**TG 20:4_20:5_22:6**

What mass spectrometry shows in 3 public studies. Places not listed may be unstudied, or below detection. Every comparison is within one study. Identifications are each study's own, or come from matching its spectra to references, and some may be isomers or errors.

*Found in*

- blood plasma (Mus musculus) [2 studies]
- liver (Mus musculus) [1 study]

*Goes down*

- blood plasma of male C57BL/6 mice | high-fat diet for 10 weeks vs chow diet, both in adult mice | 3.4× (n=10)
- liver of 8-10 week old male C57BL/6J mice | Fads2 knockout vs wild type | 6.8× (n=3)